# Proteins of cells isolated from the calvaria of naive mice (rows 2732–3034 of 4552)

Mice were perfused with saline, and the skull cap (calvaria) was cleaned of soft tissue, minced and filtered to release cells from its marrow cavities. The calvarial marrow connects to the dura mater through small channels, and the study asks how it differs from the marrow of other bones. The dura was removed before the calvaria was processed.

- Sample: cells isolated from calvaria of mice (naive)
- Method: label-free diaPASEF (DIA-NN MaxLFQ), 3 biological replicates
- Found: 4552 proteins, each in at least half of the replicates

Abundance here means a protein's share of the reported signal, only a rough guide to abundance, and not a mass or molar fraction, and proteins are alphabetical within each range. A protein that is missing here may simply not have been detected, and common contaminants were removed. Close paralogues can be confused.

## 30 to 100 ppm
- Aaas
- Abcg2
- Acap1
- Acox3
- Acp2
- Adprs
- Agap2
- Agfg2
- Aimp2
- Akr1b7
- Akr1b8
- Akt1
- Aldh3b2/Aldh3b1
- Anpep
- Ap3s1
- Apoa4
- Apool
- Aqr
- Arf4
- Arhgap15
- Asap1
- Asic1
- Asph
- Asrgl1
- Atp6v0d2
- Atp6v1b1
- B3GNT2
- Bacc1
- Baz1a
- Bin1
- Brd7
- Bri3bp
- Btf3
- C8b
- Camk2d
- Card9
- Ccdc124
- Ccm2
- Cd163
- Cd180
- Cd36
- Cd37
- Cd63
- Cdc27
- Cdipt
- Cdk9
- Cebpe
- Cert1
- Chaf1b
- Chrac1
- Ciao1
- Clec10a
- Clec2d
- Clpp
- Cmas
- Cnnm4
- Cnot9
- Cntn6
- Colec10
- Cops7a
- Cops8
- Coq9
- Cpsf7
- Ctps2
- Cuta
- Cwf19l1
- Dctn3
- Ddi2
- Ddx19a
- Derl1
- Dglucy
- Dhx16
- Dhx29
- Dnajc7
- Dock5
- Dpp7
- Dr1
- Drg2
- Eefsec
- Efl1
- Eif2a
- Eif2b5
- Elp3
- Emc4
- Enpp1
- Exoc5
- Exosc5
- Fadd
- Faf2
- Fgfr1
- Fhod3
- Fkbp7
- Fmr1
- Fuca1
- Fv4
- Gak
- Galnt1
- Galnt2
- Gatad1
- Gba1
- Gbp7
- Gfpt1
- Gga1
- Gk
- Gmppa
- Golim4
- Grm5
- Gstm3
- Gvin1
- Gxylt1
- H2-DMb2
- Hars2
- Hat1
- Herc4
- Hgd
- Hibadh
- Hnmt
- Hnrnph2
- Hook3
- Hpf1
- Hspa13
- Hspa4l
- Idi1
- Idua
- Ifnar2
- Igha
- Inpp4a
- Ints1
- IntS13
- Irgm1
- Isca2
- Itga2
- Itm2b
- Kel
- Kif13b
- Kif1b
- Kif4
- Kpna2
- Kpna4
- Lin7c
- Lpcat1
- Lrrc25
- Lsm1
- Lsm2
- Lxn
- Ly75
- Macroh2a2
- Maip1
- Map2k4
- Map3k5
- Mccc1
- Me1
- Mecp2
- Mgat1
- Mlkl
- Mms19
- Mndal
- Mrpl37
- Mrps22
- Mrps23
- Mrps28
- Msh6
- Mtmr2
- Myd88
- Ncapd3
- Ndufa11
- Ndufv3
- Nemf
- Nfs1
- Nhp2
- Niban2
- Nptx2
- Nrbp1
- Nrf1
- Nt5dc2
- Nup153
- Olfml2b
- Opa3
- Orc5
- P3h1
- Padi2
- Papola
- Pcbd1
- Pdhx
- Pdia5
- Pdzd8
- Pelp1
- Pex5
- Pfdn5
- Phf3
- Pithd1
- Pla2g15
- Plekho1
- Plod1
- Pola1
- Polr2e
- Ppa2
- Ppm1e
- Ppp1r18
- Ppp1r9b
- Ppp2r1b
- Ppp4r2
- Ppp6r2
- Prex1
- Prkag1
- Prkar2b
- Prkce
- Prkdc
- Prxl2b
- Ptpra
- Pus1
- Pycr3
- Qrich1
- Rab31
- Rab9a
- Ramac
- Rap2c
- Rasa3
- Rbm42
- Rfc3
- Rin3
- Rpa3
- Rps15
- Rps6ka5
- Rtl5
- Rundc1
- Sart1
- Sco1
- Scpep1
- Scrg1
- Scyl2
- Sec13
- Sec14l2
- Sec23ip
- Selenot
- Serpina1d
- Serpina1e
- Sf3b6
- Sh3glb2
- Slbp
- Slc16a10
- Slc27a4
- Slc44a1
- Slco1c1
- Slpi
- Snap29
- Snrpc
- Snx18
- Snx9
- Srsf9
- Ssbp1
- Stag1
- Stfa1
- Stk24
- Stk38
- Strip2
- Strn4
- Suox
- Syap1
- Syf2
- Sympk
- Syngr2
- Synj1
- Syt9
- Tap1
- Tbc1d10c
- Tbc1d15
- Tbc1d17
- Tbc1d5
- Tbcd
- Tbcel
- Tbk1
- Tg
- Thoc2
- Timm21
- Timm8a1
- Timp2
- Tlk2
- Tm9sf4
- Tmem160
- Tmem33
- Tomm22
- Tram1
- Trappc12
- Trappc8
- Trappc9
- Trem3
- Ubac1
- Ube3a
- Ubl4a
- Uchl4/Uchl3
- Ugt1a9/Ugt1a1/Ugt1a7
- Unc13d
- Vamp7
- Vbp1
- Vcpip1
- Vps25
- Vti1b
- Wipi2
- Wls
- Ybx3
- Ythdc1
- Znf592